Mitochondrial outer membrane protein porin 6 (VIT_11s0052g01030) in Vitis vinifera

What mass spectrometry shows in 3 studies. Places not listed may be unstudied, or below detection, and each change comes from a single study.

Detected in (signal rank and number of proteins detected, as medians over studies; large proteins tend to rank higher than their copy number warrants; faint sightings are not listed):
leaf: #230 of 2900 (1 study)
leaf (Vitis vinifera with Grapevine red blotch virus): #260 of 3000 (1 study)
leaf petiole (Vitis vinifera with Grapevine red blotch virus): #540 of 4000 (1 study)
young leaf: #420 of 2400 (1 study)
leaf petiole: #540 of 3900 (1 study)
young leaf (Vitis vinifera with Grapevine red blotch virus): #490 of 2400 (1 study)
berry skin (Vitis vinifera with Vitis labrusca): #310 of 820 (1 study)
berry skin: #360 of 1000 (1 study)
berry skin (Vitis vinifera with Vitis berlandieri with Vitis riparia): #460 of 1000 (1 study)
berry mesocarp: #580 of 1400 (1 study)

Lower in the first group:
veraison vs pre-veraison — berry mesocarp of Niagara Rosada grapevine — 1.8× (n=3)
post-veraison vs pre-veraison — berry mesocarp of Niagara Rosada grapevine — 3.1× (n=3)
post-veraison vs veraison — berry mesocarp of Niagara Rosada grapevine — 1.6× (n=3)